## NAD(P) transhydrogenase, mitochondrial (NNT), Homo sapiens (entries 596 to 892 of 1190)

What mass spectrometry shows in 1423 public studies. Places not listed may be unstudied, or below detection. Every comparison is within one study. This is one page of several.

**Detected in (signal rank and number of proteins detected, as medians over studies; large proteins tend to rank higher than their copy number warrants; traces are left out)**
- umbilical vein endothelial cells  #1100 of 4100 (6 studies, 620 to 1900)
- HMC3 cells  #1500 of 8100 (2 studies, 1100 to 1900)
- B-ALL cells  #720 of 1800 (1 study)
- jejunal enteroids  #1400 of 6700 (1 study)
- intervertebral disc  #630 of 1400 (1 study)
- leukocytes  #500 of 880 (1 study)
- SaOS-2 cells  #1400 of 7000 (1 study)
- tear fluid  #970 of 3200 (2 studies, 480 to 1500)
- HaCaT cells  #1100 of 3900 (7 studies, 370 to 1500)
- Huh7 cells (Homo sapiens with Severe acute respiratory syndrome coronavirus 2)  #1300 of 5900 (2 studies, 710 to 1900)
- cholangiocytes  #1500 of 7500 (1 study)
- LPS141 cells  #1400 of 6600 (1 study)
- MO3.13 cells  #770 of 2000 (3 studies, 710 to 1600)
- low-grade serous ovarian cancer cells  #1000 of 3400 (1 study)
- urine  #820 of 2300 (2 studies, 77 to 1600)
- H4 neuroglioma cells  #1000 of 3500 (1 study)
- ileal surface epithelium  #570 of 1100 (1 study)
- MRC-5 cells  #1200 of 4700 (2 studies, 350 to 2100)
- hematopoietic stem cells  #1000 of 3500 (1 study)
- skull bone marrow  #1200 of 4300 (1 study)
- neural progenitor cells  #1300 of 5700 (5 studies, 810 to 1900)
- oral squamous cell carcinoma  #1200 of 4600 (1 study)
- pluripotent stem cells  #1300 of 5600 (1 study)
- glomerulus  #760 of 1900 (3 studies, 600 to 1200)
- A375 cells  #1400 of 6000 (13 studies, middle half 1100 to 1800)
- lung airway cells  #690 of 1500 (1 study)
- A549 cells  #1400 of 6300 (28 studies, middle half 1100 to 2200)
- iPSC-derived skeletal muscle cells  #610 of 1200 (1 study)
- olfactory mucosa  #1000 of 3300 (1 study)
- head and neck squamous cell carcinoma tumor  #1700 of 9200 (1 study)
- thrombus  #750 of 1800 (2 studies, 280 to 1200)
- air-liquid interface bronchial epithelial cultures (Homo sapiens with Rhinovirus C)  #780 of 1900 (1 study)
- lung alveoli  #740 of 1700 (1 study)
- DAOY cells  #1500 of 7000 (1 study)
- A1847 cells  #1200 of 4400 (1 study)
- meibomian gland carcinoma cells  #1100 of 3800 (1 study)
- CFPAC-1 cells  #840 of 2200 (2 studies, 840 to 850)
- EGI-1 cells  #1400 of 5800 (1 study)
- HUVEC-CS cells  #1400 of 5900 (1 study)
- SW480 cells  #1500 of 6700 (8 studies, middle half 770 to 1700)
- A549 cells (Homo sapiens with Severe acute respiratory syndrome coronavirus 2)  #1200 of 4500 (3 studies, 480 to 1800)
- endometrium  #1200 of 4000 (1 study)
- breast tumor  #1200 of 4100 (7 studies, 280 to 1700)
- melanoma  #1600 of 7300 (3 studies, 350 to 4500)
- OCI cells  #990 of 2900 (1 study)
- H460 cells  #1300 of 4800 (2 studies, 570 to 2000)
- cytotrophoblast progenitor cells  #1000 of 2900 (1 study)
- NCI-H1975 cells  #1400 of 5500 (2 studies, 1300 to 1500)
- esophagus  #1100 of 3400 (5 studies, 95 to 1200)
- urinary bladder  #1300 of 4600 (1 study)
- CuFi-5 cells  #1100 of 3700 (1 study)
- EA.hy926 cells  #1700 of 7900 (2 studies)
- epidermal keratinocytes  #1000 of 2900 (3 studies, 760 to 1400)
- intestine  #960 of 2600 (1 study)
- HFF-1 cells  #1300 of 4700 (4 studies, 450 to 1400)
- neural stem cell spheroids  #990 of 2600 (1 study)
- limbal epithelial stem cells  #1200 of 4100 (1 study)
- HK-2 cells (Homo sapiens with Severe acute respiratory syndrome coronavirus 2)  #1300 of 4300 (1 study)
- CHP-212 cells  #850 of 1900 (1 study)
- skull  #1300 of 4200 (2 studies, 850 to 1700)
- BLM cells  #1700 of 7700 (1 study)
- colorectal adenoma  #1400 of 5200 (2 studies, 1400 to 1500)
- epidermis  #1000 of 2600 (1 study)
- MCF-7 cells  #1300 of 4600 (29 studies, middle half 910 to 1700)
- stem cell-derived cerebral organoids  #1500 of 5600 (1 study)
- HT-29 cells  #1600 of 6800 (5 studies, 800 to 2500)
- small airway  #1000 of 2600 (1 study)
- bronchial epithelial cells  #1400 of 4600 (2 studies, 840 to 1900)
- Hs 766T cells  #980 of 2400 (2 studies, 670 to 1300)
- A549 cells (Homo sapiens with Influenza A virus)  #1700 of 7100 (4 studies, 670 to 2300)
- SW480 and SW620 cells  #1200 of 3700 (1 study)
- pancreatic tumor stroma  #880 of 1900 (1 study)
- HK-2 cells  #1400 of 4600 (2 studies, 940 to 1800)
- ascending colon  #970 of 2300 (1 study)
- A549-ACE2 cells  #1500 of 5700 (3 studies, 1400 to 3900)
- HPAF-II cells  #1100 of 2700 (3 studies, 820 to 1500)
- BEAS-2B cells  #1500 of 5100 (2 studies, 1300 to 1700)
- SK-HEP-1 cells  #1200 of 3600 (1 study)
- DKFZ-BT40 cells  #1500 of 5600 (1 study)
- pancreatic ductal adenocarcinoma xenograft (Homo sapiens with Mus musculus)  #1100 of 2800 (1 study)
- 22Rv1 cells  #1500 of 5100 (8 studies, middle half 720 to 2700)
- HFF-1 cells (Homo sapiens with Monkeypox virus)  #1100 of 3000 (1 study)
- NCI-H838 cells  #1200 of 3100 (1 study)
- A549-ACE2 cells (Homo sapiens with Severe acute respiratory syndrome coronavirus 2)  #1600 of 5700 (3 studies, 1400 to 3800)
- U-87 MG cells  #1500 of 5200 (4 studies, 1000 to 3800)
- OV81.2 cells  #1800 of 7200 (1 study)
- HEK293T cells (Homo sapiens with Severe acute respiratory syndrome coronavirus 2)  #1500 of 5200 (1 study)
- differentiated SH-SY5Y cells  #770 of 1300 (1 study)
- SK-MEL-2 cells  #1700 of 6600 (1 study)
- C1R cells  #1000 of 2200 (1 study)
- aortic smooth muscle cells  #1500 of 5300 (1 study)
- PC-3 cells  #1600 of 5800 (10 studies, middle half 1000 to 2000)
- BJ fibroblasts  #1100 of 2500 (1 study)
- endometrial stromal cells  #760 of 1300 (1 study)
- prostate  #1100 of 2500 (3 studies, 980 to 1400)
- HCT-15 cells  #1600 of 5400 (1 study)
- mural thrombus  #900 of 1700 (1 study)
- SCC-25 cells  #1200 of 3300 (1 study)
- MKN cells  #1000 of 2200 (1 study)
- teratoma  #1300 of 3400 (1 study)
- A549 cells (Homo sapiens with Influenza B virus)  #1600 of 5300 (1 study)
- coronary artery endothelial cells  #1400 of 3900 (4 studies, 430 to 2800)
- amnion  #1000 of 2100 (1 study)
- hCMEC/D3 cells  #1600 of 5500 (2 studies, 1300 to 2000)
- AGS cells  #1600 of 5300 (3 studies, 1200 to 1800)
- SW48 cells  #1300 of 3400 (1 study)
- alveolar type 2 epithelial cells  #1100 of 2600 (1 study)
- OE33 cells  #1500 of 4600 (2 studies, 1400 to 1600)
- HFE cells  #910 of 1700 (1 study)
- cardiac fibroblasts  #1300 of 3200 (2 studies, 460 to 2100)
- medulla oblongata  #1200 of 2900 (1 study)
- myoblasts (Homo sapiens with Zika virus)  #1300 of 3300 (1 study)
- LS174T cells  #1500 of 4700 (2 studies, 1100 to 2000)
- gastric tumor tissue  #870 of 1500 (1 study)
- alveoli  #850 of 1400 (1 study)
- A549 cells (Homo sapiens with Human adenovirus C serotype 5)  #1700 of 5600 (1 study)
- carotid atherosclerotic plaque  #1300 of 3000 (2 studies, 1100 to 1400)
- VCaP cells  #1800 of 6300 (2 studies, 1200 to 2500)
- decidua  #1000 of 1900 (1 study)
- RCC4 cells  #1800 of 6300 (1 study)
- embryonic stem cells  #2000 of 7200 (5 studies, 860 to 2100)
- anus  #1200 of 2600 (1 study)
- OVCAR-3 cells  #2200 of 8700 (2 studies, 1600 to 2700)
- H1792 cells  #1300 of 2900 (1 study)
- A2780 cells  #2000 of 7300 (3 studies, 1400 to 2900)
- Capan-2 cells  #1200 of 2400 (3 studies, 420 to 1400)
- skin organoid epidermis  #2000 of 7100 (1 study)
- JHOC-5 cells  #2000 of 6900 (2 studies, 1800 to 2100)
- HGEK-16 gingival keratinocytes (Homo sapiens with Aggregatibacter aphrophilus)  #1400 of 3300 (1 study)
- HT-1080 cells  #1900 of 6200 (4 studies, 1600 to 2900)
- astrocytes  #1500 of 4000 (3 studies, 290 to 1500)
- ABC-1 cells  #1400 of 3300 (1 study)
- esophageal epithelium  #1200 of 2500 (1 study)
- 451Lu cells  #1500 of 4000 (1 study)
- appendix  #1100 of 2000 (1 study)
- BT-474 cells  #1800 of 5600 (3 studies, 100 to 2400)
- myoblasts  #1400 of 3400 (1 study)
- Huh7 xenograft tumor (Homo sapiens with Mus musculus)  #1600 of 4400 (1 study)
- keratinocytes  #1600 of 4100 (6 studies, 650 to 2000)
- N/TERT keratinocytes  #1700 of 4700 (1 study)
- RERF-LC-KJ cells  #1400 of 3300 (1 study)
- NCI-H2030 cells  #1800 of 5000 (1 study)
- DLD-1 cells  #1600 of 4200 (8 studies, middle half 1300 to 1800)
- aortic valve  #1600 of 3800 (1 study)
- iPSC-derived midbrain progenitor cells  #2100 of 6700 (1 study)
- mature scar  #980 of 1400 (1 study)
- NIH:OVCAR-3 cells  #1800 of 4900 (1 study)
- bronchial epithelial cells (Homo sapiens with Severe acute respiratory syndrome coronavirus 2)  #1900 of 5400 (1 study)
- HGEK-16 gingival keratinocytes (Homo sapiens with Aggregatibacter aphrophilus with Aggregatibacter actinomycetemcomitans)  #1500 of 3300 (1 study)
- articular chondrocytes  #2300 of 7200 (1 study)
- pancreatic stroma  #1200 of 2000 (1 study)
- HGEK-16 gingival keratinocytes  #1500 of 3100 (1 study)
- HGEK-16 gingival keratinocytes (Homo sapiens with Aggregatibacter actinomycetemcomitans)  #1600 of 3300 (1 study)
- induced pluripotent stem cells  #2400 of 7700 (15 studies, middle half 1800 to 3400)
- infrarenal aorta  #1300 of 2300 (1 study)
- ES-2 cells  #1900 of 4800 (1 study)
- melanoma tumor  #1400 of 2700 (1 study)
- bronchial epithelial cells (Homo sapiens with Severe acute respiratory syndrome-related coronavirus)  #2000 of 5400 (1 study)
- NCH82 cells  #1400 of 2600 (1 study)
- prostate cancer cells  #2600 of 8400 (2 studies, 720 to 4400)
- WPMY-1 cells  #1600 of 3100 (1 study)
- BT-20 cells  #2200 of 6000 (2 studies, 1700 to 2700)
- Caki-1 cells  #1700 of 3400 (1 study)
- ACHN cells  #1800 of 3400 (1 study)
- SCC13 cells  #2000 of 4400 (1 study)
- Caki-2 cells  #1700 of 3300 (1 study)
- LN-18 cells  #1500 of 2300 (1 study)
- UMRC-2 cells  #1600 of 2400 (1 study)
- MDA-MB-415 cells  #2100 of 4000 (1 study)
- bone marrow mesenchymal progenitor cells  #1900 of 3500 (1 study)
- trigeminal ganglion  #1600 of 2300 (1 study)
- TIG-3 cells  #2700 of 6700 (1 study)
- EBC-1 cells  #2800 of 7100 (1 study)
- A375R cells  #2500 of 5600 (1 study)
- cartilage chondrocytes  #1900 of 3100 (1 study)
- intracellular in epithelial cells (Pseudomonas aeruginosa with Homo sapiens)  #2200 of 4200 (1 study)
- H1944 cells  #1800 of 2700 (1 study)
- germinal vesicle oocytes  #2700 of 6000 (1 study)
- sperm  #2400 of 5000 (4 studies, 1500 to 3100)
- Huh-7 Lunet cells  #1800 of 2700 (1 study)
- RMG-1 cells  #1800 of 2500 (1 study)
- blastocyst  #2700 of 5800 (1 study)
- 2-cell embryo  #2800 of 6100 (1 study)
- rectal cancer  #2200 of 4000 (1 study)
- ECRF24 cells  #2100 of 3300 (1 study)
- trophectoderm-like cells  #3500 of 8600 (1 study)
- circulating osteoprogenitor cells  #2000 of 2900 (1 study)
- epidermis of skin equivalent  #2300 of 3700 (1 study)
- lung microvascular endothelial cells  #2600 of 4600 (1 study)
- stem cell-derived islets  #2800 of 4700 (1 study)
- SK-OV-3 cells  #2500 of 3900 (1 study)
- MIA PaCa-2 cells  #3300 of 6400 (6 studies, 1000 to 4100)
- H1299 cells  #3600 of 7500 (2 studies, 3400 to 3700)
- H9 embryonic stem cells  #2900 of 4600 (1 study)
- H441 cells  #4500 of 7600 (1 study)
- Flp-In 293 cells  #4600 of 7700 (1 study)
- lymphoma cell lines  #5500 of 9100 (1 study)
- hESC-derived organoids  #5000 of 7200 (1 study)

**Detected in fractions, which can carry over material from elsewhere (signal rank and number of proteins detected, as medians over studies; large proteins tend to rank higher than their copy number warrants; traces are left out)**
- angular gyrus, sarkosyl-insoluble fraction  #16 of 7500 (1 study)
- K562 cells, SMA-resistant membranes  #7 of 710 (1 study)
- kidney tubulointerstitium, cellular fraction  #14 of 2000 (1 study)
- NCI-H358 tumoroids, extracellular matrix extract  #17 of 2500 (1 study)
- Jurkat cells, SMA-resistant membranes  #16 of 1500 (1 study)
- MOLM-13 cells, mitochondria  #23 of 2100 (1 study)
- glomerulus, cellular fraction  #28 of 2300 (1 study)
- NALM-6 cells, SMA-resistant membranes  #16 of 580 (1 study)
- cerebral cortex, synaptoneurosomes  #56 of 5400 (1 study)
- HL-60 cells, SMA-resistant membranes  #29 of 1400 (1 study)
- liver, low-speed pellet  #53 of 3600 (1 study)
- liver, microsomes  #58 of 3800 (1 study)
- skeletal muscle, mitochondria-enriched fraction  #32 of 1100 (1 study)
- SH-SY5Y cells, mitochondria  #53 of 3000 (1 study)
- fetal cortex cerebroids, insoluble extracellular matrix fraction  #49 of 2500 (1 study)
- U2OS cells, mitochondria  #45 of 2100 (1 study)
- metastatic melanoma tissue, extracellular vesicles  #79 of 6000 (1 study)
- angular gyrus, Sarkosyl-soluble fraction  #65 of 4000 (1 study)
- MCF-12F cells, mitochondria  #49 of 2100 (1 study)
- K562 cells, mitochondria  #63 of 3100 (1 study)
- adipocytes, mitochondria  #59 of 2000 (1 study)
- glioblastoma cells, mitochondria-associated membranes  #120 of 7500 (1 study)
- MDA-MB-231 cells, mitochondria  #65 of 2100 (1 study)
- T47D cells, mitochondria  #67 of 2100 (1 study)
- substantia nigra, synaptosomes  #50 of 1100 (1 study)
- retinal pigment epithelium, mitochondria-enriched fraction  #110 of 4100 (1 study)
- spinal cord, synaptoneurosomes  #120 of 5500 (1 study)
- cerebral cortex, sarkosyl-insoluble fraction  #97 of 1800 (1 study)
- fibroblasts, organelles  #200 of 6700 (1 study)
- LAPC-4 cells, extracellular vesicles  #180 of 5600 (1 study)
- myeloma cell lines, cell surface  #78 of 850 (1 study)
- SHEP21N cells, membranes  #160 of 3200 (1 study)
- brain, sarkosyl-insoluble fraction  #140 of 2500 (1 study)
- fibroblasts, organelles (Homo sapiens with Murine respirovirus)  #230 of 6700 (1 study)
- RPE1 cells, chromatin  #200 of 4600 (1 study)
- PC-3 cells, membranes  #200 of 4600 (1 study)
- fetal cortex cerebroids, soluble ECM fraction  #160 of 2800 (1 study)
- L363 cells, cell surface  #160 of 3000 (1 study)
- middle frontal gyrus, membranes  #120 of 1700 (1 study)
- hippocampus, RIPA buffer extract  #210 of 4200 (1 study)
- HepG2 cells, mitochondria  #130 of 1700 (1 study)
- BV-173 cells, cell surface  #160 of 2500 (1 study)
- Huh7 cells, cytoplasm  #250 of 5700 (1 study)
- AMO-1 cells, cell surface  #170 of 2600 (3 studies, 120 to 200)
- MM.1S cells, cell surface  #180 of 2900 (1 study)
- cerebral cortex, microvessels  #260 of 6100 (1 study)
- SUP-B15 cells, cell surface  #170 of 2300 (1 study)
- HEK293 cells, mitochondria  #190 of 2900 (7 studies, 77 to 540)
- HAP1 cells, mitochondria  #190 of 2700 (1 study)
- RPMI 8226 cells, cell surface  #200 of 2900 (2 studies, 190 to 210)
- KG-1a cells, SMA-resistant membranes  #190 of 2700 (1 study)
- brain white matter, myelin  #260 of 4600 (1 study)
- fibroblasts, nucleus  #310 of 6600 (1 study)
- retina, RIPA buffer extract  #260 of 4600 (1 study)
- dermal fibroblasts, extracellular matrix  #150 of 1400 (1 study)
- B-ALL cell lines, cell surface  #110 of 750 (1 study)
- iPSC-derived cortical neurons, insoluble fraction  #230 of 3200 (1 study)
- rhabdomyosarcoma cells, membranes  #270 of 4500 (1 study)
- Caco-2 cells, membranes  #210 of 2600 (1 study)
- brain microvessels, microvessels  #170 of 1600 (1 study)
- trophectoderm stem cells, nanovesicles  #190 of 2100 (1 study)
- MDA-MB-231 cells, membranes  #280 of 4300 (1 study)
- SH-SY5Y cells, extracellular neuromelanin-like granules  #180 of 1900 (1 study)
- omentum, extracellular matrix  #110 of 730 (1 study)
- BEL-1 cells, cell surface  #200 of 2300 (1 study)
- HEK293 cells, soluble fraction  #280 of 4300 (1 study)
- cerebral cortex, insoluble fraction  #150 of 1200 (1 study)
- NCI-H358 cells in decellularized lung scaffold, extracellular matrix extract (Homo sapiens with Rattus norvegicus)  #240 of 3000 (1 study)
- SK-N-BE(2)-C cells, plasma membrane  #310 of 4900 (1 study)
- fibroblasts, nucleus (Homo sapiens with Murine respirovirus)  #360 of 6600 (1 study)
- plasma cells, cell surface  #280 of 3500 (1 study)
- liver, RIPA-soluble fraction  #230 of 2200 (1 study)
- neuroblastoma xenograft, plasma membrane  #320 of 4300 (1 study)
- blood plasma, extracellular vesicles  #250 of 2700 (2 studies, 230 to 270)
- fibroblasts, mitochondria  #240 of 2300 (1 study)
- RS4;11 cells, cell surface  #250 of 2600 (1 study)
- KE-37 cells, centrosomes  #270 of 3000 (1 study)
- HEK293T cells, gel filtration complex fractions  #190 of 1500 (1 study)
- HEK293T cells, mitochondria  #260 of 2800 (3 studies, 200 to 320)
- HEK293F cells, microsomes  #290 of 3500 (1 study)
- umbilical vein endothelial cells, mitochondria  #270 of 2900 (1 study)
- kidney tubulointerstitium, extracellular matrix-enriched fraction  #200 of 1500 (1 study)
- TOM-1 cells, cell surface  #240 of 2300 (1 study)
- K562 cells, NP-40-soluble fraction  #380 of 5400 (1 study)
- gastric mucus, mucus  #160 of 970 (1 study)
- SK-N-AS cells, plasma membrane  #350 of 4400 (1 study)
- U2OS cells, mitochondrial membranes  #330 of 3600 (1 study)
- iPSC-derived cardiac fibroblast matrix, decellularized extracellular matrix  #420 of 5700 (1 study)
- kidney organoids, extracellular matrix  #330 of 3500 (1 study)
- umbilical vein endothelial cells, mitochondria (Homo sapiens with Acinetobacter baumannii)  #280 of 2600 (1 study)
- CD138+ myeloma plasma cells, cell surface  #130 of 510 (1 study)
- parietal cortex, extracellular matrix  #140 of 590 (1 study)
- HEK293 cells, exported nanoparticle-condensate complexes  #290 of 2500 (1 study)
- fibroblasts, mitochondria-enriched membranes  #330 of 3100 (1 study)
- U2OS cells, mitochondria-enriched membranes  #380 of 3900 (1 study)
- substantia nigra pars compacta, neuromelanin granules  #220 of 1200 (1 study)
- SH-SY5Y cells, plasma membrane  #430 of 4600 (1 study)
- K562 cells, mitochondria insoluble fraction  #370 of 2700 (1 study)
- IMR-5 cells, plasma membrane  #480 of 4500 (1 study)